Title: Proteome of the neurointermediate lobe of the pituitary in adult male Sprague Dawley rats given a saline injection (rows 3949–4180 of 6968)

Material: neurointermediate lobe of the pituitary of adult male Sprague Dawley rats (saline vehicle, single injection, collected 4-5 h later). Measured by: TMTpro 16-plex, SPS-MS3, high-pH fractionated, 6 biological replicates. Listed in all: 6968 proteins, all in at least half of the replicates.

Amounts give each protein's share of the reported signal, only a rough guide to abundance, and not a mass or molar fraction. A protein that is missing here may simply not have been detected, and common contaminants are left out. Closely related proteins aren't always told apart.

gene	accession	protein_name	share (ppm)
Acot1	A0A0G2K7Z3	Acyl-coenzyme A thioesterase 1	48
Exosc6	D3ZW38	Exosome component 6	48
Lysmd2	A0A8J8XSR6	LysM domain-containing 2	48
Dhx38	D4A321	RNA helicase	48
Rprd2	A0A8I6AHR3	Regulation of nuclear pre-mRNA domain-containing 2	48
Shroom3	F1LP26	Shroom family member 3	48
Slc38a3	Q9JHZ9	Sodium-coupled neutral amino acid transporter 3	48
Chrng	A0A8I6AX14	Acetylcholine receptor subunit gamma	48
Rb1cc1	D3ZHK4	RB1-inducible coiled-coil 1	48
Gtf2b	P62916	Transcription initiation factor IIB	48
Kras	P08644	GTPase KRas	48
Dcaf8	A0A0G2JYN0	DDB1- and CUL4-associated factor 8	48
Mtx3	D3ZNK1	Metaxin	48
Rtn4ip1	B2GUZ6	Reticulon 4-interacting protein 1	47
Fam20c	B1WBN7	FAM20C	47
Phaf1	O08654	Phagosome assembly factor 1	47
Pde12	Q6AXQ5	2',5'-phosphodiesterase 12	47
Katnal1	Q5XIK7	Katanin p60 ATPase-containing subunit A-like 1	47
Csnk1g3	A0A0A0MXY3	Non-specific serine/threonine protein kinase	47
Copz1	A0A8I6GK73	COPI coat complex subunit zeta 1	47
Dnajb12	F7F4L4	DnaJ heat shock protein family (Hsp40) member B12	47
Mast4	F1M4F3	Non-specific serine/threonine protein kinase	47
Las1l	A0A096MJM8	LAS1-like (S. cerevisiae)	47
Dip2c	A0A8I6G2N3	Disco-interacting protein 2 homolog C	47
Trappc3	Q5U1Z2	Trafficking protein particle complex subunit 3	47
Ptrh2	Q5XI86	Aminoacyl-tRNA hydrolase	47
Ralbp1	Q5FVT1	RCG55460, isoform CRA_a	47
AABR07034438.1	M0R9B9	UBX domain-containing protein 7	47
Sphk2	Q6AYB2	RCG53912, isoform CRA_a	47
Ubl5	A0A8I6AUP1	Ubiquitin-Like 5 Protein, isoform CRA_b	47
Tmem245	D3ZR79	Transmembrane protein 245	47
Riox2	Q8CFC1	Ribosomal oxygenase 2	47
Cbwd1	A0A8I6GGE7	COBW domain-containing protein 1	47
Tmed9	Q5I0E7	Transmembrane emp24 domain-containing protein 9	47
Rbm6	A0A8I6A326	RNA-binding motif protein 6	47
Cwf19l1	D3Z863	CWF19-like 1, cell cycle control (S. pombe) (Predicted)	47
Slc20a2	Q63488	Sodium-dependent phosphate transporter 2	47
Fyb1	A0A8I6G9A9	FYN-binding protein 1	47
Tnpo3	A0A8I6G251	Transportin 3	47
LOC100910143	M0RDM7	GPI ethanolamine phosphate transferase 2	47
Slc12a6	A0A8I5ZZ36	Solute carrier family 12, member 6	47
Cpm	D4A9Q5	Carboxypeptidase M	47
Uckl1	A0A8I6GJU6	Uridine-cytidine kinase 1-like 1	47
Mrps6	F1M6D0	Mitochondrial ribosomal protein S6	47
Nfu1	A0A8I6ALI7	NFU1 iron-sulfur cluster scaffold	47
Lpin2	A0A0G2JY62	Phosphatidate phosphatase	47
LOC100911365	M0R4Z8	Glutamine amidotransferase class 1 domain-containing 1	47
Trim27	B5DFI5	RING-type E3 ubiquitin transferase	47
Gas6	A0A8I6AC16	Growth arrest-specific protein 6	47
Acsm3	A0A8I6G5I9	Acyl-coenzyme A synthetase ACSM3, mitochondrial	47
Parg	G3V8M8	Poly(ADP-ribose) glycohydrolase	46
Alg5	A0A8I6GIJ2	ALG5, dolichyl-phosphate beta-glucosyltransferase	46
Gabarapl2	P60522	Gamma-aminobutyric acid receptor-associated protein-like 2	46
Nxn	A0A8I6A4C2	Nucleoredoxin	46
Akap1	F1LMK0	A kinase (PRKA) anchor protein 1, isoform CRA_b	46
Bbs2	Q99MH9	BBSome complex member BBS2	46
Stx17	Q9Z158	Syntaxin-17	46
Kti12	Q5I0L7	Protein KTI12 homolog	46
Coq8b	Q6AY19	Atypical kinase COQ8B, mitochondrial	46
Ntn4	F1M4Q9	Netrin 4	46
Aagab	Q9R0Z7	Alpha- and gamma-adaptin-binding protein p34	46
Coq5	Q4G064	2-methoxy-6-polyprenyl-1,4-benzoquinol methylase, mitochondrial	46
Trappc5	B0BNE3	Trafficking protein particle complex subunit 5	46
Fxn	D3ZYW7	Frataxin, mitochondrial	46
Tamm41	D3ZKT0	Phosphatidate cytidylyltransferase, mitochondrial	46
Celf1	Q4QQT3	CUGBP Elav-like family member 1	46
Wdr20	A0A8I6A891	WD repeat domain 20	46
RGD1308134	F7F776	Similar to RIKEN cDNA 1110020A23	46
Fbxo10	A0A1B0GWU1	F-box only protein 10 (Predicted), isoform CRA_a	46
Ubap1	Q5XIS7	Ubiquitin-associated protein 1	46
Ostm1	A0A8J8Y8J8	Osteoclastogenesis-associated transmembrane protein 1	46
Hscb	D3ZME7	HscB mitochondrial iron-sulfur cluster co-chaperone	46
Srsf7	D4A720	RCG61762, isoform CRA_e	46
Ghdc	D3ZX06	GH3 domain-containing	46
Enpp5	P84039	Ectonucleotide pyrophosphatase/phosphodiesterase family member 5	46
Ece2	A0A8I6B1B3	Endothelin-converting enzyme 2	46
Usp30	D3ZPG5	Ubiquitin carboxyl-terminal hydrolase 30	46
Fyttd1	F1M0P3	UAP56-interacting factor	46
Lrch3	A0A8I6AH73	Leucine-rich repeats and calponin homology domain-containing 3	46
Lsm14a	A0A0G2JUK2	LSM14A mRNA-processing body assembly factor	46
Rab8a	P35280	Ras-related protein Rab-8A	46
Itgb2	B2RYB8	Integrin beta	46
Cachd1	D4ADK4	Cache domain-containing 1	46
Ripor2	Q7TP54	Rho family-interacting cell polarization regulator 2	46
Mfsd10	A0A8I5ZZQ6	Major facilitator superfamily domain-containing 10	46
Amdhd2	A0A8I6A4U1	N-acetylglucosamine-6-phosphate deacetylase	45
Ercc3	Q4G005	General transcription and DNA repair factor IIH helicase/translocase subunit XPB	45
Atp2a3	G3V9U7	Calcium-transporting ATPase	45
Mrpl28	D3ZJY1	39S ribosomal protein L28, mitochondrial	45
Klc3	Q68G30	Kinesin light chain 3	45
Bet1	Q62896	BET1 homolog	45
Fkbp8	Q3B7U9	Peptidyl-prolyl cis-trans isomerase FKBP8	45
Lactb	D3ZFJ6	Lactamase, beta	45
Bptf	A0A8I5ZVH2	Bromodomain PHD finger transcription factor	45
Lamtor3	Q5U204	Ragulator complex protein LAMTOR3	45
Smad4	O70437	Mothers against decapentaplegic homolog 4	45
Palld	A0A8I6A9U3	Palladin	45
Slc16a1	A0A8I6AI36	Monocarboxylate transporter 1	45
Prmt3	A0A0G2JW52	Protein arginine N-methyltransferase 3	45
Pts	P27213	6-pyruvoyl tetrahydrobiopterin synthase	45
Cdk9	Q641Z4	Cyclin-dependent kinase 9	45
Ccdc127	Q6PEB9	Coiled-coil domain-containing protein 127	45
Col12a1	A0A0G2KAJ7	Collagen alpha-1(XII) chain	45
Gng3	G3V8K2	Guanine nucleotide-binding protein subunit gamma	45
Ap3s2	B0BNM6	Adaptor-related protein complex 3 subunit sigma 2	45
Unc5c	A0A0G2JTK0	Netrin receptor UNC5	45
Dera	A0A8I6A8V2	Deoxyribose-phosphate aldolase	45
Ncbp2	B1WC40	Nuclear cap-binding protein subunit 2	45
Dsc2	D3ZJR7	Desmocollin 2	45
Syt12	P97610	Synaptotagmin-12	45
Vav3	A0A8I5ZPB5	Vav guanine nucleotide exchange factor 3	45
Rab13	A0A0H2UHN5	Ras-related protein Rab-13	45
Mrtfb	A0A8I6A614	Myocardin-related transcription factor B	45
Zc3hav1	F7F0B1	Zinc finger CCCH-type antiviral protein 1	45
Gdpgp1	A0A8I5Y6P3	GDP-D-glucose phosphorylase 1	45
Apon	Q5M890	Apolipoprotein N	45
Map1lc3a	Q6XVN8	Microtubule-associated protein 1 light chain 3 alpha	45
Tor1aip2	Q6P752	Torsin-1A-interacting protein 2	45
Sult4a1	P63047	Sulfotransferase 4A1	45
Chmp3	Q8CGS4	Charged multivesicular body protein 3	45
Snapin	P60192	SNARE-associated protein Snapin	45
Gipc1	A0A8I6G7U9	PDZ domain-containing protein GIPC1	45
LOC360919	F7FAY5	Similar to alpha-fetoprotein	45
Dut	P70583	Deoxyuridine 5'-triphosphate nucleotidohydrolase	45
Ddx50	A0A8I6AUH3	DExD-box helicase 50	44
Idi1	A0A0H2UHN2	Isopentenyl-diphosphate Delta-isomerase	44
Mcc	F1LZS6	MCC regulator of WNT-signaling pathway	44
Adap1	O88768	ArfGAP with dual PH domains 1	44
Apod	M0R4S2	Apolipoprotein D	44
Nudt16l1	A0A8I6A320	Nudix hydrolase 16-like 1	44
Cog2	D3ZT01	Conserved oligomeric Golgi complex subunit 2	44
Cd48	P10252	CD48 antigen	44
Cdh11	F1MAH6	Cadherin 11	44
Mcm2	D3ZP96	DNA replication licensing factor MCM2	44
Zfp229	A0A0G2JWH7	Similar to Zinc finger protein 208	44
B9d1	P0C5J2	B9 domain-containing protein 1	44
Ankib1	D4A731	RBR-type E3 ubiquitin transferase	44
Mad1l1	A0A8I6A596	Mitotic arrest deficient 1-like 1	44
Apob	A0A8I6AJ20	Apolipoprotein B-100	44
Serpind1	Q64268	Heparin cofactor 2	44
Emc4	D4A0W1	ER membrane protein complex subunit 4	44
Cep41	A0A096MJP4	Centrosomal protein of 41 kDa	44
Eif4ebp2	Q497A9	Eukaryotic translation initiation factor 4E binding protein 2, isoform CRA_b	44
Slc6a1	P23978	Sodium- and chloride-dependent GABA transporter 1	44
Ankrd13a	A0A8I5ZL63	Ankyrin repeat domain 13a	44
Trmu	B1WC37	Mitochondrial tRNA-specific 2-thiouridylase 1	44
Ppp1ca	P62138	Serine/threonine-protein phosphatase PP1-alpha catalytic subunit	44
Mapk10	A0A0U1RRP0	Mitogen-activated protein kinase 10	44
Gpx7	D3ZQI1	Glutathione peroxidase	44
Srp9	D4A511	Signal recognition particle 9 kDa protein	44
Efemp2	A0A0G2K2R5	EGF-containing fibulin extracellular matrix protein 2	44
Enpp3	P97675	Ectonucleotide pyrophosphatase/phosphodiesterase family member 3	44
Tpd52l1	Q499Q2	TPD52-like 1	44
Cldn11	Q6IRG7	Claudin	44
Glrx2	Q6AXW1	Glutaredoxin-2, mitochondrial	44
Poldip3	A0A0G2JXM5	DNA polymerase delta-interacting protein 3	44
Casp8	Q9JHX4	Caspase-8	44
Tyw1	A0A8I6AB63	tRNA-yW synthesizing protein 1 homolog	44
Ipo8	A0A0G2K6J6	Importin 8	44
Mdga2	A0A0H2UH93	MAM domain-containing glycosylphosphatidylinositol anchor protein 2	44
Cptp	Q5XIS2	Ceramide-1-phosphate transfer protein	44
Uros	Q5XIF2	Uroporphyrinogen-III synthase	44
Golph3l	Q66H74	Golgi phosphoprotein 3-like	44
Uap1	D3ZF39	UDP-N-acetylglucosamine pyrophosphorylase 1	44
Ccdc58	D4A305	Protein MIX23	44
Casc3	Q8K3X0	Protein CASC3	44
Gtf3c1	F1LNV7	General transcription factor 3C polypeptide 1	44
Riok3	A0A8I5ZZZ6	RIO kinase 3	44
Lsm4	D4A2C6	U6 snRNA-associated Sm-like protein LSm4	44
Sbf2	A0A8I6A009	SET-binding factor 2	44
Slc33a1	Q6AYY8	Acetyl-coenzyme A transporter 1	44
Yap1	R9PXS9	Transcriptional coactivator YAP1	44
Fbxl17	D3ZVD0	F-box and leucine-rich repeat protein 17	44
Sparcl1	P24054	SPARC-like protein 1	44
Snf8	Q5RK19	Vacuolar-sorting protein SNF8	43
Slc27a4	G3V7V3	Solute carrier family 27 (Fatty acid transporter), member 4	43
Prkce	Q6DUV1	Protein kinase C epsilon type	43
Timm29	D3ZEG8	Histone-arginine methyltransferase CARM1	43
Eloa	F7FK45	Elongin-A	43
Specc1	A0A0G2K5D7	Sperm antigen with calponin homology and coiled-coil domains 1	43
Bola3	D3ZT98	BolA family member 3	43
B4gat1	D3ZHA1	Beta-1,4-glucuronyltransferase 1	43
Yipf3	Q6TUD4	Protein YIPF3	43
Arhgap18	F1LXP8	Rho GTPase activating protein 18 (Predicted), isoform CRA_a	43
Mrpl24	Q66H47	Large ribosomal subunit protein uL24m	43
Tbcc	B2GUZ7	Tubulin folding cofactor C	43
Ifi35	A0A8I6ACU1	Interferon-induced protein 35	43
Fn3k	D3ZZU8	Protein-ribulosamine 3-kinase	43
Ltbp3	F1LRT0	Latent-transforming growth factor beta-binding protein 3	43
Gyg1	F8WFR6	Glycogenin-1	43
Tmem126a	Q5HZA9	Transmembrane protein 126A	43
Mrpl44	Q4G067	Mitochondrial ribosomal protein L44	43
Commd4	A0A8I5ZSV2	COMM domain-containing 4	43
Ankle2	A0A8I6ANV5	Ankyrin repeat and LEM domain-containing protein 2	43
Wdr18	F1LR39	WD repeat-containing protein 18	43
Dtnbp1	Q5M834	Dysbindin	43
Tmem201	D3ZBW3	Transmembrane protein 201	43
Afap1l2	A0A8I5ZSJ9	Actin filament-associated protein 1-like 2	43
Bccip	D3ZB65	BRCA2 and CDKN1A-interacting protein	43
Rph3al	O54880	Rab effector Noc2	43
Ptprj	A0A8I6GK94	Protein tyrosine phosphatase, receptor type, J	43
Cnot2	A0A8I6AJD1	CCR4-NOT transcription complex, subunit 2	43
Hhip	D3ZGL3	Hedgehog-interacting protein	43
Golga1	A0A8I6A6W0	Golgin A1	43
Nfib	O70187	Nuclear factor 1	43
Ap4e1	D3ZX21	AP-4 complex subunit epsilon	43
Cert1	D4ACN6	Ceramide transfer protein	43
Mcmbp	A0A8I5ZSQ3	Mini-chromosome maintenance complex-binding protein	43
LOC100910678	A0A8I6A4Y0	Coiled-coil domain-containing protein 72-like	43
Qpct	D4AC85	Glutaminyl-peptide cyclotransferase	43
Fbxo21	F1M5Q6	F-box protein 21	43
Mrpl13	Q5XFW4	Mitochondrial ribosomal protein L13	43
Ddrgk1	D3ZAS9	DDRGK domain-containing protein 1	43
Myo5c	F1M111	Myosin VC	43
Acot8	Q8VHK0	Acyl-coenzyme A thioesterase 8	42
Smcr8	D3ZJR6	SMCR8-C9orf72 complex subunit	42
Acsl5	Q6IN15	Arachidonate--CoA ligase	42
Tfcp2	G3V969	Tcfcp2 protein	42
Orc4	A0A8I5ZY14	Origin recognition complex subunit 4	42
Pld2	F1LPQ4	Phospholipase	42
Zfp800	D3ZPQ4	Zinc finger protein 800	42
Nipal3	D3ZZI0	NIPA-like domain-containing 3	42
B1WC88	B1WC88	UPF0729 protein C18orf32 homolog	42
Uqcc2	B5DFN3	Ubiquinol-cytochrome-c reductase complex assembly factor 2	42
S100a9	A0A0H2UHJ1	Protein S100-A9	42
Cisd2	D4AAE9	Uncharacterized protein	42
Sqstm1	O08623	Sequestosome-1	42
Fdxr	P56522	NADPH:adrenodoxin oxidoreductase, mitochondrial	42
Hspbp1	Q6IMX7	Hsp70-binding protein 1	42
Lrch1	A0A8I6AAA9	Leucine-rich repeats and calponin homology domain-containing 1	42
Dpp9	M0R781	Dipeptidyl peptidase 9	42
Col1a2	F1LS40	Collagen alpha-2(I) chain	42